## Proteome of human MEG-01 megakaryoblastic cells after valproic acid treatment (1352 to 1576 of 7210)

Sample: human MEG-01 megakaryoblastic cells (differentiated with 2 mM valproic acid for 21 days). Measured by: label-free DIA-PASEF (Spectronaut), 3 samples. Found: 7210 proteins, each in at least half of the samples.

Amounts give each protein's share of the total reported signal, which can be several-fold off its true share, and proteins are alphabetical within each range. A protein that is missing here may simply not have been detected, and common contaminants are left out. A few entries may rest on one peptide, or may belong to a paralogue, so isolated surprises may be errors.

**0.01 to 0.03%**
{"Gene name": "ABCD3", "Accession": "P28288", "Description": "ATP-binding cassette sub-family D member 3"}
{"Gene name": "ABHD10", "Accession": "Q9NUJ1", "Description": "Palmitoyl-protein thioesterase ABHD10, mitochondrial"}
{"Gene name": "ACSL4", "Accession": "O60488", "Description": "Long-chain-fatty-acid--CoA ligase 4"}
{"Gene name": "ACTR1B", "Accession": "P42025", "Description": "Beta-centractin"}
{"Gene name": "AGK", "Accession": "Q53H12", "Description": "Acylglycerol kinase, mitochondrial"}
{"Gene name": "AGPS", "Accession": "O00116", "Description": "Alkyldihydroxyacetonephosphate synthase, peroxisomal"}
{"Gene name": "AIMP1", "Accession": "Q12904", "Description": "Aminoacyl tRNA synthase complex-interacting multifunctional protein 1"}
{"Gene name": "AK1", "Accession": "P00568", "Description": "Adenylate kinase isoenzyme 1"}
{"Gene name": "ALDH4A1", "Accession": "P30038", "Description": "Delta-1-pyrroline-5-carboxylate dehydrogenase, mitochondrial"}
{"Gene name": "ANO10", "Accession": "Q9NW15", "Description": "Anoctamin-10"}
{"Gene name": "AP2S1", "Accession": "P53680", "Description": "AP-2 complex subunit sigma"}
{"Gene name": "APEH", "Accession": "P13798", "Description": "Acylamino-acid-releasing enzyme"}
{"Gene name": "ARF5", "Accession": "P84085", "Description": "ADP-ribosylation factor 5"}
{"Gene name": "ARL6IP5", "Accession": "O75915", "Description": "PRA1 family protein 3"}
{"Gene name": "ARL8B", "Accession": "Q9NVJ2", "Description": "ADP-ribosylation factor-like protein 8B"}
{"Gene name": "ATOX1", "Accession": "O00244", "Description": "Copper transport protein ATOX1"}
{"Gene name": "ATP5PF", "Accession": "P18859", "Description": "ATP synthase peripheral stalk subunit F6, mitochondrial"}
{"Gene name": "BAX", "Accession": "Q07812", "Description": "Apoptosis regulator BAX"}
{"Gene name": "BCAT1", "Accession": "P54687", "Description": "Branched-chain-amino-acid aminotransferase, cytosolic"}
{"Gene name": "BCKDK", "Accession": "O14874", "Description": "Branched-chain alpha-ketoacid dehydrogenase kinase"}
{"Gene name": "BCL2", "Accession": "P10415", "Description": "Apoptosis regulator Bcl-2"}
{"Gene name": "BOLA2", "Accession": "Q9H3K6", "Description": "BolA-like protein 2"}
{"Gene name": "BUB3", "Accession": "O43684", "Description": "Mitotic checkpoint protein BUB3"}
{"Gene name": "CAB39", "Accession": "Q9Y376", "Description": "Calcium-binding protein 39"}
{"Gene name": "CALB2", "Accession": "P22676", "Description": "Calretinin"}
{"Gene name": "CARS1", "Accession": "P49589", "Description": "Cysteine--tRNA ligase, cytoplasmic"}
{"Gene name": "CASP1", "Accession": "P29466", "Description": "Caspase-1"}
{"Gene name": "CCDC124", "Accession": "Q96CT7", "Description": "Coiled-coil domain-containing protein 124"}
{"Gene name": "CDV3", "Accession": "Q9UKY7", "Description": "Protein CDV3 homolog"}
{"Gene name": "CHD4", "Accession": "Q14839", "Description": "Chromodomain-helicase-DNA-binding protein 4"}
{"Gene name": "CHID1", "Accession": "Q9BWS9", "Description": "Chitinase domain-containing protein 1"}
{"Gene name": "CIAO1", "Accession": "O76071", "Description": "Probable cytosolic iron-sulfur protein assembly protein CIAO1"}
{"Gene name": "CKAP5", "Accession": "Q14008", "Description": "Cytoskeleton-associated protein 5"}
{"Gene name": "CLNS1A", "Accession": "P54105", "Description": "Methylosome subunit pICln"}
{"Gene name": "CLPTM1", "Accession": "O96005", "Description": "Putative lipid scramblase CLPTM1"}
{"Gene name": "COPS7B", "Accession": "Q9H9Q2", "Description": "COP9 signalosome complex subunit 7b"}
{"Gene name": "CSDE1", "Accession": "O75534", "Description": "Cold shock domain-containing protein E1"}
{"Gene name": "CSE1L", "Accession": "P55060", "Description": "Exportin-2"}
{"Gene name": "CYP11A1", "Accession": "P05108", "Description": "Cholesterol side-chain cleavage enzyme, mitochondrial"}
{"Gene name": "DBI", "Accession": "P07108", "Description": "Acyl-CoA-binding protein"}
{"Gene name": "DEK", "Accession": "P35659", "Description": "Protein DEK"}
{"Gene name": "DERL1", "Accession": "Q9BUN8", "Description": "Derlin-1"}
{"Gene name": "DNAJA1", "Accession": "P31689", "Description": "DnaJ homolog subfamily A member 1"}
{"Gene name": "DNAJB11", "Accession": "Q9UBS4", "Description": "DnaJ homolog subfamily B member 11"}
{"Gene name": "DYNC1I2", "Accession": "Q13409", "Description": "Cytoplasmic dynein 1 intermediate chain 2"}
{"Gene name": "EEF1A2", "Accession": "Q05639", "Description": "Elongation factor 1-alpha 2"}
{"Gene name": "EFL1", "Accession": "Q7Z2Z2", "Description": "Elongation factor-like GTPase 1"}
{"Gene name": "EIF2B1", "Accession": "Q14232", "Description": "Translation initiation factor eIF2B subunit alpha"}
{"Gene name": "EIF2B4", "Accession": "Q9UI10", "Description": "Translation initiation factor eIF2B subunit delta"}
{"Gene name": "EIF3E", "Accession": "P60228", "Description": "Eukaryotic translation initiation factor 3 subunit E"}
{"Gene name": "EIF3F", "Accession": "O00303", "Description": "Eukaryotic translation initiation factor 3 subunit F"}
{"Gene name": "EIF3H", "Accession": "O15372", "Description": "Eukaryotic translation initiation factor 3 subunit H"}
{"Gene name": "EIF3K", "Accession": "Q9UBQ5", "Description": "Eukaryotic translation initiation factor 3 subunit K"}
{"Gene name": "EIF3L", "Accession": "Q9Y262", "Description": "Eukaryotic translation initiation factor 3 subunit L"}
{"Gene name": "EIF5B", "Accession": "O60841", "Description": "Eukaryotic translation initiation factor 5B"}
{"Gene name": "ENO3", "Accession": "P13929", "Description": "Beta-enolase"}
{"Gene name": "ERO1A", "Accession": "Q96HE7", "Description": "ERO1-like protein alpha"}
{"Gene name": "FAF1", "Accession": "Q9UNN5", "Description": "FAS-associated factor 1"}
{"Gene name": "FAF2", "Accession": "Q96CS3", "Description": "FAS-associated factor 2"}
{"Gene name": "FAM47C", "Accession": "Q5HY64", "Description": "Putative protein FAM47C"}
{"Gene name": "FCGR2A", "Accession": "P12318", "Description": "Low affinity immunoglobulin gamma Fc region receptor II-a"}
{"Gene name": "FIS1", "Accession": "Q9Y3D6", "Description": "Mitochondrial fission 1 protein"}
{"Gene name": "FLII", "Accession": "Q13045", "Description": "Protein flightless-1 homolog"}
{"Gene name": "G3BP1", "Accession": "Q13283", "Description": "Ras GTPase-activating protein-binding protein 1"}
{"Gene name": "GALE", "Accession": "Q14376", "Description": "UDP-glucose 4-epimerase"}
{"Gene name": "GALM", "Accession": "Q96C23", "Description": "Galactose mutarotase"}
{"Gene name": "GCN1", "Accession": "Q92616", "Description": "Stalled ribosome sensor GCN1"}
{"Gene name": "GLOD4", "Accession": "Q9HC38", "Description": "Glyoxalase domain-containing protein 4"}
{"Gene name": "GLUL", "Accession": "P15104", "Description": "Glutamine synthetase"}
{"Gene name": "GTF2F1", "Accession": "P35269", "Description": "General transcription factor IIF subunit 1"}
{"Gene name": "GTF2F2", "Accession": "P13984", "Description": "General transcription factor IIF subunit 2"}
{"Gene name": "HAT1", "Accession": "O14929", "Description": "Histone acetyltransferase type B catalytic subunit"}
{"Gene name": "HCCS", "Accession": "P53701", "Description": "Holocytochrome c-type synthase"}
{"Gene name": "HEATR1", "Accession": "Q9H583", "Description": "HEAT repeat-containing protein 1"}
{"Gene name": "HEXA", "Accession": "P06865", "Description": "Beta-hexosaminidase subunit alpha"}
{"Gene name": "HIP1R", "Accession": "O75146", "Description": "Huntingtin-interacting protein 1-related protein"}
{"Gene name": "HLA-H", "Accession": "P01893", "Description": "Putative HLA class I histocompatibility antigen, alpha chain H"}
{"Gene name": "HPCAL1", "Accession": "P37235", "Description": "Hippocalcin-like protein 1"}
{"Gene name": "HSDL2", "Accession": "Q6YN16", "Description": "Hydroxysteroid dehydrogenase-like protein 2"}
{"Gene name": "ICAM1", "Accession": "P05362", "Description": "Intercellular adhesion molecule 1"}
{"Gene name": "ICAM2", "Accession": "P13598", "Description": "Intercellular adhesion molecule 2"}
{"Gene name": "IDH3B", "Accession": "O43837", "Description": "Isocitrate dehydrogenase [NAD] subunit beta, mitochondrial"}
{"Gene name": "IDH3G", "Accession": "P51553", "Description": "Isocitrate dehydrogenase [NAD] subunit gamma, mitochondrial"}
{"Gene name": "IVD", "Accession": "P26440", "Description": "Isovaleryl-CoA dehydrogenase, mitochondrial"}
{"Gene name": "JPT1", "Accession": "Q9UK76", "Description": "Jupiter microtubule associated homolog 1"}
{"Gene name": "KIF5B", "Accession": "P33176", "Description": "Kinesin-1 heavy chain"}
{"Gene name": "KPNA2", "Accession": "P52292", "Description": "Importin subunit alpha-1"}
{"Gene name": "LARP1", "Accession": "Q6PKG0", "Description": "La-related protein 1"}
{"Gene name": "LRPAP1", "Accession": "P30533", "Description": "Alpha-2-macroglobulin receptor-associated protein"}
{"Gene name": "LRRC40", "Accession": "Q9H9A6", "Description": "Leucine-rich repeat-containing protein 40"}
{"Gene name": "LRRFIP1", "Accession": "Q32MZ4", "Description": "Leucine-rich repeat flightless-interacting protein 1"}
{"Gene name": "LSAMP", "Accession": "Q13449", "Description": "Limbic system-associated membrane protein"}
{"Gene name": "LSM2", "Accession": "Q9Y333", "Description": "U6 snRNA-associated Sm-like protein LSm2"}
{"Gene name": "MAP2K2", "Accession": "P36507", "Description": "Dual specificity mitogen-activated protein kinase kinase 2"}
{"Gene name": "MAVS", "Accession": "Q7Z434", "Description": "Mitochondrial antiviral-signaling protein"}
{"Gene name": "MDN1", "Accession": "Q9NU22", "Description": "Midasin"}
{"Gene name": "MRE11", "Accession": "P49959", "Description": "Double-strand break repair protein MRE11"}
{"Gene name": "MRPL22", "Accession": "Q9NWU5", "Description": "Large ribosomal subunit protein uL22m"}
{"Gene name": "MRPL37", "Accession": "Q9BZE1", "Description": "Large ribosomal subunit protein mL37"}
{"Gene name": "MRPL41", "Accession": "Q8IXM3", "Description": "Large ribosomal subunit protein mL41"}
{"Gene name": "MRPS18B", "Accession": "Q9Y676", "Description": "Small ribosomal subunit protein mS40"}
{"Gene name": "MRPS31", "Accession": "Q92665", "Description": "Small ribosomal subunit protein mS31"}
{"Gene name": "MT-CO1", "Accession": "P00395", "Description": "Cytochrome c oxidase subunit 1"}
{"Gene name": "MTHFD1L", "Accession": "Q6UB35", "Description": "Monofunctional C1-tetrahydrofolate synthase, mitochondrial"}
{"Gene name": "MTREX", "Accession": "P42285", "Description": "Exosome RNA helicase MTR4"}
{"Gene name": "MVP", "Accession": "Q14764", "Description": "Major vault protein"}
{"Gene name": "MYCBP", "Accession": "Q99417", "Description": "c-Myc-binding protein"}
{"Gene name": "MYL1", "Accession": "P05976", "Description": "Myosin light chain 1/3, skeletal muscle isoform"}
{"Gene name": "MYO1E", "Accession": "Q12965", "Description": "Unconventional myosin-Ie"}
{"Gene name": "NAA10", "Accession": "P41227", "Description": "N-alpha-acetyltransferase 10"}
{"Gene name": "NAA15", "Accession": "Q9BXJ9", "Description": "N-alpha-acetyltransferase 15, NatA auxiliary subunit"}
{"Gene name": "NAA50", "Accession": "Q9GZZ1", "Description": "N-alpha-acetyltransferase 50"}
{"Gene name": "NAPRT", "Accession": "Q6XQN6", "Description": "Nicotinate phosphoribosyltransferase"}
{"Gene name": "NAT10", "Accession": "Q9H0A0", "Description": "RNA cytidine acetyltransferase"}
{"Gene name": "NOC3L", "Accession": "Q8WTT2", "Description": "Nucleolar complex protein 3 homolog"}
{"Gene name": "NPC1", "Accession": "O15118", "Description": "NPC intracellular cholesterol transporter 1"}
{"Gene name": "NRDC", "Accession": "O43847", "Description": "Nardilysin"}
{"Gene name": "NT5E", "Accession": "P21589", "Description": "5'-nucleotidase"}
{"Gene name": "NTPCR", "Accession": "Q9BSD7", "Description": "Cancer-related nucleoside-triphosphatase"}
{"Gene name": "NUCB2", "Accession": "P80303", "Description": "Nucleobindin-2"}
{"Gene name": "NUDCD2", "Accession": "Q8WVJ2", "Description": "NudC domain-containing protein 2"}
{"Gene name": "NUP153", "Accession": "P49790", "Description": "Nuclear pore complex protein Nup153"}
{"Gene name": "NUP155", "Accession": "O75694", "Description": "Nuclear pore complex protein Nup155"}
{"Gene name": "OSBPL8", "Accession": "Q9BZF1", "Description": "Oxysterol-binding protein-related protein 8"}
{"Gene name": "OSTF1", "Accession": "Q92882", "Description": "Osteoclast-stimulating factor 1"}
{"Gene name": "PABPC4", "Accession": "Q13310", "Description": "Polyadenylate-binding protein 4"}
{"Gene name": "PAFAH1B3", "Accession": "Q15102", "Description": "Platelet-activating factor acetylhydrolase IB subunit alpha1"}
{"Gene name": "PCK2", "Accession": "Q16822", "Description": "Phosphoenolpyruvate carboxykinase [GTP], mitochondrial"}
{"Gene name": "PDCD11", "Accession": "Q14690", "Description": "Protein RRP5 homolog"}
{"Gene name": "PDXK", "Accession": "O00764", "Description": "Pyridoxal kinase"}
{"Gene name": "PFDN6", "Accession": "O15212", "Description": "Prefoldin subunit 6"}
{"Gene name": "PGM2L1", "Accession": "Q6PCE3", "Description": "Glucose 1,6-bisphosphate synthase"}
{"Gene name": "PITPNB", "Accession": "P48739", "Description": "Phosphatidylinositol transfer protein beta isoform"}
{"Gene name": "PLCB2", "Accession": "Q00722", "Description": "1-phosphatidylinositol 4,5-bisphosphate phosphodiesterase beta-2"}
{"Gene name": "PLCD1", "Accession": "P51178", "Description": "1-phosphatidylinositol 4,5-bisphosphate phosphodiesterase delta-1"}
{"Gene name": "POLR1C", "Accession": "O15160", "Description": "DNA-directed RNA polymerases I and III subunit RPAC1"}
{"Gene name": "POLR1G", "Accession": "O15446", "Description": "DNA-directed RNA polymerase I subunit RPA34"}
{"Gene name": "PPM1F", "Accession": "P49593", "Description": "Protein phosphatase 1F"}
{"Gene name": "PPOX", "Accession": "P50336", "Description": "Protoporphyrinogen oxidase"}
{"Gene name": "PPP1CC", "Accession": "P36873", "Description": "Serine/threonine-protein phosphatase PP1-gamma catalytic subunit"}
{"Gene name": "PPP1R12A", "Accession": "O14974", "Description": "Protein phosphatase 1 regulatory subunit 12A"}
{"Gene name": "PPP1R9B", "Accession": "Q96SB3", "Description": "Neurabin-2"}
{"Gene name": "PPP3CB", "Accession": "P16298", "Description": "Serine/threonine-protein phosphatase 2B catalytic subunit beta isoform"}
{"Gene name": "PREP", "Accession": "P48147", "Description": "Prolyl endopeptidase"}
{"Gene name": "PRKAR2A", "Accession": "P13861", "Description": "cAMP-dependent protein kinase type II-alpha regulatory subunit"}
{"Gene name": "PRKCA", "Accession": "P17252", "Description": "Protein kinase C alpha type"}
{"Gene name": "PRRC2C", "Accession": "Q9Y520", "Description": "Protein PRRC2C"}
{"Gene name": "PSMB5", "Accession": "P28074", "Description": "Proteasome subunit beta type-5"}
{"Gene name": "PSME3", "Accession": "P61289", "Description": "Proteasome activator complex subunit 3"}
{"Gene name": "PTCD3", "Accession": "Q96EY7", "Description": "Small ribosomal subunit protein mS39"}
{"Gene name": "PZP", "Accession": "P20742", "Description": "Pregnancy zone protein"}
{"Gene name": "QPCTL", "Accession": "Q9NXS2", "Description": "Glutaminyl-peptide cyclotransferase-like protein"}
{"Gene name": "RAB27B", "Accession": "O00194", "Description": "Ras-related protein Rab-27B"}
{"Gene name": "RAB32", "Accession": "Q13637", "Description": "Ras-related protein Rab-32"}
{"Gene name": "RAB8A", "Accession": "P61006", "Description": "Ras-related protein Rab-8A"}
{"Gene name": "RBBP4", "Accession": "Q09028", "Description": "Histone-binding protein RBBP4"}
{"Gene name": "RBM25", "Accession": "P49756", "Description": "RNA-binding protein 25"}
{"Gene name": "REEP5", "Accession": "Q00765", "Description": "Receptor expression-enhancing protein 5"}
{"Gene name": "RNPEP", "Accession": "Q9H4A4", "Description": "Aminopeptidase B"}
{"Gene name": "RPF2", "Accession": "Q9H7B2", "Description": "Ribosome production factor 2 homolog"}
{"Gene name": "RPS17", "Accession": "P08708", "Description": "Small ribosomal subunit protein eS17"}
{"Gene name": "RRAGA", "Accession": "Q7L523", "Description": "Ras-related GTP-binding protein A"}
{"Gene name": "RRAS", "Accession": "P10301", "Description": "Ras-related protein R-Ras"}
{"Gene name": "RTN3", "Accession": "O95197", "Description": "Reticulon-3"}
{"Gene name": "RUFY1", "Accession": "Q96T51", "Description": "RUN and FYVE domain-containing protein 1"}
{"Gene name": "S100A10", "Accession": "P60903", "Description": "Protein S100-A10"}
{"Gene name": "SAMHD1", "Accession": "Q9Y3Z3", "Description": "Deoxynucleoside triphosphate triphosphohydrolase SAMHD1"}
{"Gene name": "SARS2", "Accession": "Q9NP81", "Description": "Serine--tRNA ligase, mitochondrial"}
{"Gene name": "SCAF4", "Accession": "O95104", "Description": "SR-related and CTD-associated factor 4"}
{"Gene name": "SEC11A", "Accession": "P67812", "Description": "Signal peptidase complex catalytic subunit SEC11A"}
{"Gene name": "SEH1L", "Accession": "Q96EE3", "Description": "Nucleoporin SEH1"}
{"Gene name": "SEPHS1", "Accession": "P49903", "Description": "Selenide, water dikinase 1"}
{"Gene name": "SH3GLB1", "Accession": "Q9Y371", "Description": "Endophilin-B1"}
{"Gene name": "SIGLEC12", "Accession": "Q96PQ1", "Description": "Sialic acid-binding Ig-like lectin 12"}
{"Gene name": "SIL1", "Accession": "Q9H173", "Description": "Nucleotide exchange factor SIL1"}
{"Gene name": "SLC17A5", "Accession": "Q9NRA2", "Description": "Sialin"}
{"Gene name": "SLC25A19", "Accession": "Q9HC21", "Description": "Mitochondrial thiamine pyrophosphate carrier"}
{"Gene name": "SMARCC2", "Accession": "Q8TAQ2", "Description": "SWI/SNF complex subunit SMARCC2"}
{"Gene name": "SMC3", "Accession": "Q9UQE7", "Description": "Structural maintenance of chromosomes protein 3"}
{"Gene name": "SNCA", "Accession": "P37840", "Description": "Alpha-synuclein"}
{"Gene name": "SNRPF", "Accession": "P62306", "Description": "Small nuclear ribonucleoprotein F"}
{"Gene name": "SPN", "Accession": "P16150", "Description": "Leukosialin"}
{"Gene name": "SRPRB", "Accession": "Q9Y5M8", "Description": "Signal recognition particle receptor subunit beta"}
{"Gene name": "SRSF2", "Accession": "Q01130", "Description": "Serine/arginine-rich splicing factor 2"}
{"Gene name": "STK4", "Accession": "Q13043", "Description": "Serine/threonine-protein kinase 4"}
{"Gene name": "STT3B", "Accession": "Q8TCJ2", "Description": "Dolichyl-diphosphooligosaccharide--protein glycosyltransferase subunit STT3B"}
{"Gene name": "STXBP2", "Accession": "Q15833", "Description": "Syntaxin-binding protein 2"}
{"Gene name": "SULT1A1", "Accession": "P50225", "Description": "Sulfotransferase 1A1"}
{"Gene name": "SULT1A3/SULT1A4", "Accession": "P0DMM9", "Description": "Sulfotransferase 1A3"}
{"Gene name": "SUMO2", "Accession": "P61956", "Description": "Small ubiquitin-related modifier 2"}
{"Gene name": "SUPV3L1", "Accession": "Q8IYB8", "Description": "ATP-dependent RNA helicase SUPV3L1, mitochondrial"}
{"Gene name": "TBL3", "Accession": "Q12788", "Description": "Transducin beta-like protein 3"}
{"Gene name": "TCERG1", "Accession": "O14776", "Description": "Transcription elongation regulator 1"}
{"Gene name": "THOC2", "Accession": "Q8NI27", "Description": "THO complex subunit 2"}
{"Gene name": "TIMM10", "Accession": "P62072", "Description": "Mitochondrial import inner membrane translocase subunit Tim10"}
{"Gene name": "TIMM17B", "Accession": "O60830", "Description": "Mitochondrial import inner membrane translocase subunit Tim17-B"}
{"Gene name": "TIMM23", "Accession": "O14925", "Description": "Mitochondrial import inner membrane translocase subunit Tim23"}
{"Gene name": "TIMP3", "Accession": "P35625", "Description": "Metalloproteinase inhibitor 3"}
{"Gene name": "TIPRL", "Accession": "O75663", "Description": "TIP41-like protein"}
{"Gene name": "TMED2", "Accession": "Q15363", "Description": "Transmembrane emp24 domain-containing protein 2"}
{"Gene name": "TMED7", "Accession": "Q9Y3B3", "Description": "Transmembrane emp24 domain-containing protein 7"}
{"Gene name": "TMEM126A", "Accession": "Q9H061", "Description": "Transmembrane protein 126A"}
{"Gene name": "TMEM65", "Accession": "Q6PI78", "Description": "Transmembrane protein 65"}
{"Gene name": "TMEM69", "Accession": "Q5SWH9", "Description": "Transmembrane protein 69"}
{"Gene name": "TMOD3", "Accession": "Q9NYL9", "Description": "Tropomodulin-3"}
{"Gene name": "TMX2", "Accession": "Q9Y320", "Description": "Thioredoxin-related transmembrane protein 2"}
{"Gene name": "TRIM25", "Accession": "Q14258", "Description": "E3 ubiquitin/ISG15 ligase TRIM25"}
{"Gene name": "TRMT10C", "Accession": "Q7L0Y3", "Description": "tRNA methyltransferase 10 homolog C"}
{"Gene name": "UBA6", "Accession": "A0AVT1", "Description": "Ubiquitin-like modifier-activating enzyme 6"}
{"Gene name": "UBE2I", "Accession": "P63279", "Description": "SUMO-conjugating enzyme UBC9"}
{"Gene name": "UBXN4", "Accession": "Q92575", "Description": "UBX domain-containing protein 4"}
{"Gene name": "UMPS", "Accession": "P11172", "Description": "Uridine 5'-monophosphate synthase"}
{"Gene name": "UPF2", "Accession": "Q9HAU5", "Description": "Regulator of nonsense transcripts 2"}
{"Gene name": "USP7", "Accession": "Q93009", "Description": "Ubiquitin carboxyl-terminal hydrolase 7"}
{"Gene name": "UTP3", "Accession": "Q9NQZ2", "Description": "Something about silencing protein 10"}
{"Gene name": "UTP6", "Accession": "Q9NYH9", "Description": "U3 small nucleolar RNA-associated protein 6 homolog"}
{"Gene name": "VAMP2", "Accession": "P63027", "Description": "Vesicle-associated membrane protein 2"}
{"Gene name": "WDR18", "Accession": "Q9BV38", "Description": "WD repeat-containing protein 18"}
{"Gene name": "WRNIP1", "Accession": "Q96S55", "Description": "ATPase WRNIP1"}
{"Gene name": "XPNPEP1", "Accession": "Q9NQW7", "Description": "Xaa-Pro aminopeptidase 1"}
{"Gene name": "XPO4", "Accession": "Q9C0E2", "Description": "Exportin-4"}
{"Gene name": "YTHDF3", "Accession": "Q7Z739", "Description": "YTH domain-containing family protein 3"}
{"Gene name": "ZC3HAV1", "Accession": "Q7Z2W4", "Description": "Zinc finger CCCH-type antiviral protein 1"}
{"Gene name": "ZMPSTE24", "Accession": "O75844", "Description": "CAAX prenyl protease 1 homolog"}
{"Gene name": "ZRANB2", "Accession": "O95218", "Description": "Zinc finger Ran-binding domain-containing protein 2"}